**Nop domain-containing protein (A0A287HAK5), Hordeum vulgare**

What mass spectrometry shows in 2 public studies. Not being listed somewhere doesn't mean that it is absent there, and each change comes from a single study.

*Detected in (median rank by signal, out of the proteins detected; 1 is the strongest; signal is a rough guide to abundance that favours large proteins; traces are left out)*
- root tip	rank 830 of 3900 (1 study)
- root	rank 830 of 1900 (1 study)
- shoot	rank 910 of 1800 (1 study)

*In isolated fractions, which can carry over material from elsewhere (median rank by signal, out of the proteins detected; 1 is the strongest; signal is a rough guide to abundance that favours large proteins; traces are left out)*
- root tip, chromosomes	rank 490 of 3400 (1 study)
- root tip, chromosome-depleted fraction	rank 550 of 4200 (1 study)